# Metabolites detected by GC-MS in the liver of 1-year-old wild-type rats

Liver pieces from 1-year-old wild-type rats, the control group of a study of rats that make human amylin, were extracted with acetonitrile–water and methanol. The extracts were chemically derivatized (methoximation and trimethylsilylation) so that small polar metabolites could be measured by gas chromatography–mass spectrometry with electron ionization. Many peaks can only be assigned to a compound class (such as a hexose or a disaccharide), not to a single molecule.

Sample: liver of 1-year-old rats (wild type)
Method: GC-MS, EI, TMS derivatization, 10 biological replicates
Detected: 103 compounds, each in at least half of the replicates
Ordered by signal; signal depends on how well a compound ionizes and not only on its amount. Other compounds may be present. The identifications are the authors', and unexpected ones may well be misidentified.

Hexose; Phosphoric acid; Trisaccharide; Cholesterol; Glycerol 3-phosphate; MG 18:0; Palmitic acid; Lactic acid; Stearic acid; Inosine or Adenosine; Disaccharide; Urea; Glycine; Glutamic acid; myo-Inositol; Malic acid; MG 16:0; Aldopentose; Glycerol; Linoleic acid; Sugar acid; Arachidonic acid or Eicosapentaenoic acid; Sedoheptulose; Dehydroascorbic acid; Oleic acid; Uridine or Pseudouridine; Xanthine.
Hypoxanthine; Alanine; Purine riboside; Methylphosphate; Serine; Threonine; Lysine; Ornithine; Aspartic acid; 3-Hydroxybutyric acid; 2-Aminoadipic acid; Hypotaurine; Nicotinamide; Phosphoethanolamine; Spermidine; Docosahexaenoic acid; Aminomalonic acid; Phenylalanine; Campesterol; Valine; Fumaric acid; Ketohexose; Succinic acid; beta-Alanine; beta-Sitosterol; Pentitol; Ethanolamine.
Heptadecanoic acid or Octadecanol; Leucine or Isoleucine: detected in 8 of 10; Hexosamine; Hexose phosphate; Palmitoleic acid; Xanthosine; Tyrosine; Inositol 2-phosphate; Phosphoenolpyruvic acid; Myristic acid or Pentadecanol; Malonic acid; Glutamine: detected in 6 of 10; alpha-Tocopherol; Gentisic acid: detected in 8 of 10; Uracil; Hexuronic acid; Proline; Pentadecanoic acid; Benzoic acid; Squalene: detected in 9 of 10; 6-Phosphogluconic acid; Pantothenic acid: detected in 9 of 10; trans,trans-Muconic acid; Ketopentose 5-phosphate; Methionine: detected in 9 of 10; Pyrophosphate; Arachidic acid.
Uric acid; N-Acetylaspartic acid: detected in 9 of 10; N-Acetylneuraminic acid: detected in 9 of 10; 2-Hydroxybutyric acid; 2-Hydroxyglutaric acid: detected in 9 of 10; 2-Hydroxypyridine; Glutathione: detected in 8 of 10; Glyceric acid; Taurine: detected in 5 of 10; 2-Phosphoglyceric acid: detected in 6 of 10; 5-Hydroxylysine: detected in 9 of 10; Pyruvic acid; Phenol: detected in 9 of 10; 6-Methyluracil: detected in 8 of 10; Threitol or Erythritol: detected in 7 of 10; Erythronic acid: detected in 7 of 10; Allantoin: detected in 5 of 10; 6-Hydroxynicotinic acid: detected in 6 of 10; Threonic acid: detected in 6 of 10; Phytosphingosine: detected in 5 of 10; Pentonic acids: detected in 7 of 10; 2-Aminobutyric acid: detected in 6 of 10.

Free sugars, phosphate, cholesterol, glycerol 3-phosphate and long-chain fatty acids give the largest peaks, alongside lactate, urea and glycine, which fits liver central metabolism. Peak size in this method depends on how each derivative ionizes and fragments, so the ranking shows relative signal rather than true concentration.